Bos taurus TP53RK, non-specific serine/threonine protein kinase

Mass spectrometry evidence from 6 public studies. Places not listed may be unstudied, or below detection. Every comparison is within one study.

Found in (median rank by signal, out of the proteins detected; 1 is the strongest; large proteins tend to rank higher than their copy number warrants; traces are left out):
• anterior pituitary	#1400 of 3800 (1 study)
• submandibular gland	#1400 of 3100 (1 study)
• kidney	#2100 of 5200 (1 study)
• testis	#2200 of 4400 (1 study)
• granulosa cells	#2200 of 4100 (1 study)
• arcuate nucleus	#2500 of 4300 (1 study)